Title: U3 small nucleolar RNA-associated protein NOL7 (Nol7), Mus musculus [Q9D7Z3]

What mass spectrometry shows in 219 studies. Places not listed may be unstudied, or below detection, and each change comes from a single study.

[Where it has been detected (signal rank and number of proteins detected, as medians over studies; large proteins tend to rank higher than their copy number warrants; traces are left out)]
- CGR8 cells	rank 550 of 6000 (1 study)
- cancer-associated fibroblasts	rank 950 of 5500 (1 study)
- pluripotent stem cells	rank 1200 of 7000 (1 study)
- CD8+ T cells	rank 1400 of 6500 (14 studies, middle half 1300 to 1700)
- small cell lung cancer cells	rank 1400 of 5700 (1 study)
- thoracic aorta	rank 1600 of 7900 (1 study)
- bone marrow inflammatory monocytes	rank 1700 of 6700 (1 study)
- iKras PDAC cells	rank 1500 of 5100 (1 study)
- fetal liver HSPCs	rank 1300 of 3800 (1 study)
- forearm bone	rank 1700 of 6400 (1 study)
- calvaria	rank 1500 of 4600 (1 study)
- BMA3.1A7 cells	rank 1700 of 5500 (1 study)
- IMG microglial cells	rank 2000 of 7700 (2 studies, 1900 to 2000)
- small intestine epithelium	rank 1600 of 4900 (1 study)
- embryo	rank 1800 of 5700 (1 study)
- CLU177 cells	rank 1500 of 4100 (1 study)
- neural stem cells	rank 1900 of 6200 (2 studies, 1700 to 2100)
- CD4+ T cells	rank 2000 of 7100 (7 studies, 1500 to 3200)
- preCFU-E bone marrow progenitors	rank 1600 of 4400 (1 study)
- femur	rank 1900 of 6200 (1 study)
- pelvis	rank 1900 of 6100 (1 study)
- lineage-negative bone marrow cells	rank 1600 of 4000 (1 study)
- lung	rank 2300 of 8200 (4 studies, 510 to 5300)
- J774A.1 cells	rank 2000 of 5900 (1 study)
- bone marrow pro/pre-B cells	rank 1700 of 4200 (1 study)
- leukemia stem cells	rank 2100 of 6100 (2 studies, 1300 to 2900)
- activated B cells	rank 2400 of 7800 (2 studies, 2100 to 2600)
- T-cell blasts	rank 1800 of 4100 (1 study)
- embryonic stem cells	rank 1900 of 4900 (20 studies, middle half 1800 to 2100)
- spermatogonia	rank 2200 of 5900 (2 studies, 1900 to 2500)
- pancreatic cancer organoids	rank 2000 of 5100 (1 study)
- RAW264.7 cells	rank 2200 of 6200 (1 study)
- T cells	rank 2200 of 6100 (3 studies, 1900 to 2600)
- Neuro-2a cells	rank 2400 of 6900 (3 studies, 2100 to 2600)
- hepatoma cells	rank 2700 of 8600 (1 study)
- lung adenocarcinoma cells	rank 2200 of 5500 (1 study)
- preMegE bone marrow progenitors	rank 2000 of 4200 (1 study)
- primary myoblasts	rank 2200 of 5000 (2 studies, 2000 to 2400)
- BV-2 cells	rank 2400 of 6200 (3 studies, 1800 to 3200)
- pancreas	rank 2700 of 7400 (2 studies, 1600 to 3800)
- cytotoxic T cells	rank 2600 of 6600 (5 studies, 2200 to 3900)
- immortalized macrophages	rank 2300 of 4900 (1 study)
- activated T cells	rank 1500 of 2300 (1 study)
- head	rank 2500 of 5800 (1 study)
- splenic red pulp macrophages	rank 2600 of 6400 (1 study)
- gastruloids	rank 2300 of 5000 (1 study)
- LM3 cells	rank 2500 of 5800 (1 study)
- MutuDC cells	rank 2700 of 6400 (1 study)
- mIMCD-3 cells	rank 2300 of 4700 (1 study)
- immortalized bone marrow-derived macrophages	rank 2200 of 4400 (5 studies, 790 to 2300)
- natural killer cells	rank 2300 of 4600 (2 studies, 2200 to 2300)
- kidney medullary cells	rank 2200 of 4200 (1 study)
- spleen B cells	rank 2600 of 5900 (2 studies, 2200 to 3100)
- blood progenitor cells	rank 3100 of 8300 (1 study)
- blastocyst	rank 2300 of 4400 (3 studies, 1900 to 3000)
- Pfa1 cells	rank 2200 of 4100 (1 study)
- MEF cells	rank 2500 of 5100 (1 study)
- Pfa1 embryonic fibroblasts	rank 1900 of 2800 (1 study)
- Th17 cells	rank 2400 of 4600 (2 studies, 2100 to 2700)
- retinal progenitor cells	rank 2500 of 4700 (1 study)
- naive CD8+ T cells	rank 2500 of 4700 (2 studies, 1900 to 3100)
- embryonic fibroblasts	rank 2900 of 6500 (14 studies, middle half 2500 to 3400)
- somites	rank 3100 of 7500 (1 study)
- pancreatic cancer cells	rank 3100 of 7100 (1 study)
- microglia	rank 3100 of 7000 (5 studies, 580 to 4100)
- Hepa 1-6 cells	rank 2900 of 6100 (2 studies, 1600 to 4200)
- Hoxb8 progenitor cells	rank 2500 of 4800 (1 study)
- spleen	rank 3300 of 8100 (7 studies, 1700 to 5700)
- NIH-3T3 cells	rank 2800 of 5700 (5 studies, 730 to 4500)
- anterior presomitic mesoderm	rank 3200 of 7500 (1 study)
- posterior presomitic mesoderm	rank 3200 of 7400 (1 study)
- hematopoietic progenitor cells	rank 3100 of 6600 (1 study)
- thymus	rank 3400 of 7900 (2 studies, 2500 to 4200)
- fibroblasts	rank 3100 of 6400 (2 studies, 2200 to 3900)
- neuroblastoma tumor	rank 3500 of 8200 (2 studies, 3400 to 3600)
- muscle stem cells	rank 3000 of 5900 (2 studies, 2700 to 3200)
- lymph node T cells	rank 3300 of 7000 (1 study)
- marginal zone B cells	rank 2800 of 4900 (1 study)
- splenic marginal zone B cells	rank 2800 of 4900 (1 study)
- spermatocytes	rank 3300 of 7000 (1 study)
- spleen T cells	rank 2300 of 3300 (1 study)
- AML12 cells	rank 3100 of 5600 (2 studies, 2100 to 4000)
- E0771 cells	rank 3200 of 6000 (1 study)
- retina	rank 2900 of 4800 (5 studies, 1900 to 3200)
- ML-1 cells	rank 3700 of 7100 (1 study)
- Ba/F3 cells	rank 3200 of 5300 (2 studies, 2600 to 3800)
- bone marrow-derived macrophages	rank 3500 of 6200 (2 studies, 3100 to 3800)
- Th2 cells	rank 3700 of 7200 (2 studies, 3200 to 4300)
- glomerulus	rank 3800 of 7400 (2 studies, 1800 to 5800)
- B cells	rank 3700 of 6800 (2 studies, 2600 to 4800)
- paw skin	rank 3800 of 6900 (2 studies, 3700 to 3800)
- spinal cord stem cell cultures	rank 3200 of 4900 (1 study)
- cortical neurons	rank 3600 of 6000 (3 studies, 1900 to 5900)
- kidney	rank 3800 of 6800 (3 studies, 2900 to 6600)
- LLC cells	rank 3500 of 5500 (1 study)
- colon	rank 4600 of 9400 (2 studies, 4100 to 5200)
- intestinal epithelial cells	rank 4100 of 7300 (1 study)
- peritoneal macrophages	rank 4000 of 6800 (1 study)
- spinal cord macrophages	rank 4500 of 8400 (1 study)
- tenocytes	rank 3900 of 6200 (1 study)
- cultured microglia	rank 4100 of 7000 (1 study)
- brain endothelial cells	rank 3700 of 5500 (1 study)
- γδT17 cells	rank 3900 of 6100 (1 study)
- B16-F10 cells	rank 4400 of 7400 (1 study)
- C2C12 cells	rank 4400 of 7200 (1 study)
- testis	rank 5100 of 9600 (2 studies, 4800 to 5400)
- liver	rank 4200 of 6500 (8 studies, middle half 3200 to 5200)
- colon epithelium (Mus musculus with Citrobacter rodentium)	rank 4200 of 6300 (1 study)
- dorsal root ganglion	rank 4900 of 8700 (2 studies, 3100 to 6700)
- MIN6 cells	rank 5000 of 8300 (1 study)

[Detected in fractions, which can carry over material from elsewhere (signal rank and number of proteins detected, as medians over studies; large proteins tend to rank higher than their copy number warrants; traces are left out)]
- embryonic stem cells, acid-extracted histones	rank 140 of 1200 (1 study)
- pluripotent stem cells, chromatin	rank 390 of 5600 (1 study)
- embryonic stem cells, nucleus	rank 390 of 4900 (2 studies, 220 to 560)
- Neuro-2a cells, insoluble fraction	rank 160 of 800 (1 study)
- embryonic stem cells, chromatin	rank 400 of 3400 (6 studies, 240 to 920)
- embryonic stem cells, mitotic chromosomes	rank 750 of 3100 (1 study)
- bone marrow, membranes	rank 2500 of 8500 (1 study)

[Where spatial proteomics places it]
- nucleus, non-chromatin	E14TG2a cells

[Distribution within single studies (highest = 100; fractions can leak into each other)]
- blastocyst 100, morula 55, 8-cell embryo 50
- BV-2 cells 100, microglia 89, cultured microglia 6
- liver 100, small intestine 43
- dorsal root ganglion 100, paw skin 66, sciatic nerve 18, dorsal spinal cord 12
- fractions of neural stem cells: nucleus 100, cytosol 64, whole 45

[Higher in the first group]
- anti-IgM + anti-CD40 (40 h) vs naive — B cells purified from lymph nodes of adult C57BL/6 mice — 1.5x (n=3)
- blastocyst vs full-grown oocyte — blastocysts from C57BL/6J female x PWK/PhJ male mice, cultured in vitro from 8-cell embryos vs full-grown oocytes of C57BL/6J female mice — quantified only in Blastocyst (n=2)
- wild-type C. rodentium-attached cells (6 dpi) vs uninfected — EpCAM+ colonic epithelial cells sorted from distal colon of C57BL/6 mice — 1.6x (n=3)
- CRM12 C. rodentium-attached cells (6 dpi) vs uninfected — EpCAM+ colonic epithelial cells sorted from distal colon of C57BL/6 mice — 1.8x (n=3)
- CYLD-deficient vs wild-type, day 4 of reprogramming — mouse embryonic fibroblasts and early iPSC colonies during reprogramming with Yamanaka factors — 2.1x (n=3)
- day 3 vs day 0 of reprogramming, CYLD-deficient — mouse embryonic fibroblasts and early iPSC colonies during reprogramming with Yamanaka factors — 1.7x (n=3)
- 72 h of epiblast-like cell induction vs untreated — mouse embryonic stem cells (E14TG2a) differentiated towards epiblast-like cells — 1.8x (n=4)
- CHIR99021 only (PD0325901 withdrawn) for 1 day vs 2iL — mouse E14Tg2a embryonic stem cells — 1.5x (n=3)
- CHIR99021 only (PD0325901 withdrawn) for 3 days vs 2iL — mouse E14Tg2a embryonic stem cells — 2.3x (n=3)
- LPS (6 h) vs untreated — immortalized mouse macrophages (wild type) — 2.1x (n=3)
- LPS (24 h) vs untreated — immortalized mouse macrophages (wild type) — 2.2x (n=3)
- LPS (6 h) vs untreated, in MARCKS knockout cells — immortalized mouse macrophages with CRISPR MARCKS knockout — 2.1x (n=3)
- LPS (24 h) vs untreated, in MARCKS knockout cells — immortalized mouse macrophages with CRISPR MARCKS knockout — 2.4x (n=3)
- wild-type Citrobacter rodentium infection vs uninfected — intestinal epithelial cells isolated from the colon of mice — 2.1x (n=2)
- low arginine vs normal arginine medium, both with DMSO — mouse MBEC4 brain microvascular endothelial cells — 1.5x (n=3)
- APP NL-G-F knock-in vs wild type, 12 months old — CD11b-positive microglia isolated from cerebrum of mice — 1.8x (n=3)
- 24 h activation with anti-CD3/CD28 vs resting, young mice — naive CD4+ T cells purified from spleens of mice — 2.1x (n=3)
- round spermatids vs late diplotene spermatocytes — sorted male germ cells from mouse testis — 2x (n=3)

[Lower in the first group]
- C. rodentium-attached vs non-attached cells, wild-type infection at 6 dpi — EpCAM+ colonic epithelial cells sorted from distal colon of C57BL/6 mice — 1.7x (n=3)
- oxaliplatin (50 uM, 48 h) vs vehicle — cultured dorsal root ganglion explants of adult wild-type mice — 2.1x (n=4)
- oxaliplatin (25 uM, 48 h) vs vehicle — cultured dorsal root ganglion explants of adult wild-type mice — 1.8x (n=4)
- 2i + LIF medium vs serum + LIF medium — chromatin purified by SPACE from 46C mouse embryonic stem cells — 1.8x (n=2)
- Elp3 knockout vs control, both DMSO — mouse EPP2 pancreatic cancer cells with doxycycline-induced Cas9 — 1.5x (n=5)
- 50 nM rapamycin (40 h) vs DMSO in control cells — mouse EPP2 pancreatic cancer cells with doxycycline-induced Cas9 — 1.6x (n=5)
- 96 h vs 0 h — mouse embryonic stem cell-derived gastruloids — 1.5x (n=3)
- day 4 neutrophils vs day 0 progenitors, control cells — neutrophils differentiated from mouse Hoxb8 cells for 4 days vs mouse Hoxb8 cell-derived progenitors, before differentiation — quantified only in d0 control (n=3)
- extracellular Kdo2-lipid A (1 ng/mL, 24 h) vs untreated — immortalized bone-marrow-derived macrophages from mice — 1.6x (n=3)
- transfected Kdo2-lipid A (1 ng/mL, 24 h) vs untreated — immortalized bone-marrow-derived macrophages from mice — 1.7x (n=3)
- Pam3CSK4 priming then transfected Kdo2-lipid A vs untreated — immortalized bone-marrow-derived macrophages from mice — 2.4x (n=3)
- Pam3CSK4 priming then transfected lipid IVa vs untreated — immortalized bone-marrow-derived macrophages from mice — 2x (n=3)
- differentiated enterocyte-like state (Wnt inhibition with IWP-2) vs crypt-like state (Wnt stimulation with CHIR99021) — mini-gut organoids grown from mouse Lgr5+ intestinal stem cells in Matrigel — 1.9x (n=3)
- differentiated (Wnt inhibition, IWP-2) vs crypt-like (Wnt stimulation, CHIR99021) — mini-gut organoids grown in Matrigel from mouse Lgr5+ intestinal stem cells — 2.1x (n=3)
- 24 h 2D culture of primary hepatocytes vs whole liver — primary hepatocytes isolated from liver of adult male C57BL/6NTac mice and 2D-cultured vs liver of adult male C57BL/6NTac mice — quantified only in Liver (n=8)
- zygotene vs leptotene spermatocytes — sorted male germ cells from mouse testis — 1.6x (n=3)
- early diplotene vs late pachytene spermatocytes — sorted male germ cells from mouse testis — 1.7x (n=3)

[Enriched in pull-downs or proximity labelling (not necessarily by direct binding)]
- flow-sorted mitotic chromosomes vs mitotic lysate pellet — mitotic lysate pellet of metaphase-arrested mouse E14Tg2a embryonic stem cells — 4.4x (n=3)
- EU-labelled vs no-EU control, 2 h of NANOG degradation — EU-RNA click-chemistry pull-downs from mouse embryonic stem cells — quantified only in EU 2 h (n=3)
- EED pull-down from wild-type vs Eed knockout cells — anti-EED pull-downs from mouse trophoblast stem cells — 3x (n=3)

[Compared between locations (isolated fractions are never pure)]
- brain capillary fraction vs whole brain lysate — Mus musculus — 1.6x lower (n=4)
- dorsal spinal cord vs dorsal root ganglia — Mus musculus — 8.4x lower (n=6)
- nucleus vs whole cell input — mouse neural stem cells — 2.2x higher (n=4)
- nucleus vs cytosol — mouse neural stem cells — 1.5x higher (n=4)

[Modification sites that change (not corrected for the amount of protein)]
- S122 phosphorylation (Q9D7Z3): dexamethasone vs untreated, both insulin-stimulated — mouse 3T3-L1 adipocytes differentiated in culture — 2.2x higher (n=4)
- S122 phosphorylation (Q9D7Z3): dexamethasone vs untreated, both unstimulated — mouse 3T3-L1 adipocytes differentiated in culture — 2x higher (n=4)
- S122 phosphorylation (Q9D7Z3): MEK inhibitor vs DMSO — mouse Ba/F3 pro-B cells expressing JAK2 V617F — quantified only in DMSO (n=4)
- S129 phosphorylation (Q9D7Z3): etoposide (0.5 µM, 4 h) vs untreated — mouse embryonic stem cells grown in SILAC medium — 2.1x lower (n=2)
- S129 phosphorylation (Q9D7Z3): BVD-523 vs no inhibitor, Erk1 R84S, day 3 — mouse NIH3T3 cell clones stably expressing human Erk1 — 2.3x higher (n=3)